# Saccharomyces cerevisiae CDC10, Cell division control protein 10

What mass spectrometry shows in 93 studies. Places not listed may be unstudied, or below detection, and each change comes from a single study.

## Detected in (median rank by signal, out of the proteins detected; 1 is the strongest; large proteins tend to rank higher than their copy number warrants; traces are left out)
cultured cells; #770 of 3000 (81 studies, middle half 680 to 960)
meiotic cells; #740 of 2600 (1 study)
colonies; #1000 of 2500 (1 study)

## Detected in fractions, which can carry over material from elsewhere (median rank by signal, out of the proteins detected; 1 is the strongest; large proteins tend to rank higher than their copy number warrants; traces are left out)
cultured cells, 6,000 g pellet; #300 of 4000 (1 study)
cultured cells, crude membranes; #280 of 3500 (1 study)
cultured cells, 12,000 g pellet; #340 of 3600 (1 study)
cultured cells, 1,000 g pellet; #460 of 3900 (1 study)
cultured cells, 3,000 g pellet; #500 of 3900 (1 study)
cultured cells, nucleus; #540 of 3400 (2 studies, 530 to 550)
cultured cells, mitochondria; #560 of 3000 (3 studies, 220 to 850)
cultured cells, soluble fraction; #600 of 2700 (2 studies, 530 to 670)
cultured cells, 24,000 g pellet; #690 of 3400 (1 study)
cultured cells, chromatin; #860 of 4600 (1 study)
cultured cells, 78,000 g pellet; #700 of 2800 (1 study)
cultured cells, insoluble fraction; #740 of 3000 (2 studies, 610 to 870)

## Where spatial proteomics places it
plasma membrane; yeast cells

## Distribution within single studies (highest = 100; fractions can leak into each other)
fractions of cultured cells: crude membranes 100, whole 50, carbonate-washed membranes 30, ER membranes, Rtn1 immunoisolation 24
fractions of cultured cells: 6,000 g pellet 100, 1,000 g pellet 71, 3,000 g pellet 71, 12,000 g pellet 62, down to cytosol 12

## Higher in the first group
Saccharomyces cerevisiae chemostat cultures at dilution rate 0.2 per hour; nitrogen limitation (C/N 30) vs carbon limitation: 1.4× (n=2)
Saccharomyces cerevisiae chemostat cultures at dilution rate 0.2 per hour; nitrogen limitation (C/N 50) vs carbon limitation: 1.6× (n=2)
diploid SK1 budding yeast cells; 10 h vs 0 h in sporulation medium: 3.5× (n=3)
mitochondria isolated from Saccharomyces cerevisiae YPH499 cells; Sam37 S194E,S199E,T201E phosphomimetic mutant vs wild type, both at 37 °C: 1.6× (n=4)
mitochondria isolated from Saccharomyces cerevisiae YPH499 cells; 37 °C vs 23 °C in wild type: 1.5× (n=4)

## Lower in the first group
diploid SK1 budding yeast cells; ndt80 deletion vs wild type, both at 10 h in sporulation medium: 3× (n=3)

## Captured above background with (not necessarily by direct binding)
TAP-tag purifications from Saccharomyces cerevisiae cells vs total protein extract of Saccharomyces cerevisiae cells; Lsm1-TAP pull-down vs total extract: 15× (n=3)
TAP-tag purifications from Saccharomyces cerevisiae cells vs total protein extract of Saccharomyces cerevisiae cells; Pab1-TAP pull-down vs total extract: 8.9× (n=3)
TAP-tag purifications from Saccharomyces cerevisiae cells vs total protein extract of Saccharomyces cerevisiae cells; Pat1-TAP pull-down vs total extract: 7.6× (n=3)
FTP affinity purifications from Saccharomyces cerevisiae cells; wild-type uS5-FTP pull-down vs FTP alone: quantified only in uS5 wild type (n=4)
GFP-trap pull-downs from Saccharomyces cerevisiae W303 cells; Mcm4-GFP pull-down vs untagged control, both untreated: 4.3× (n=4)
GFP-trap pull-downs from Saccharomyces cerevisiae W303 cells; Mcm4-GFP pull-down vs untagged control, both with MMS: 4.1× (n=3)

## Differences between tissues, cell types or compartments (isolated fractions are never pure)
high-speed sedimentation fractions of cross-linked lysate of Saccharomyces cerevisiae cells expressing Myc-tagged Tpk3; pellet vs supernatant fraction, unstressed: 2.8× higher (n=3)
Saccharomyces cerevisiae cells expressing Elo3 bait grown in SCD complete medium; Elo3-isolated ER membranes vs whole cell lysate: 1.3× lower (n=3)

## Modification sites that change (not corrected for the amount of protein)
S312 phosphorylation (P25342): Saccharomyces cerevisiae cells grown in SD medium; PKA inhibitor vs untreated, in exponential growth: 2.4× lower (n=3)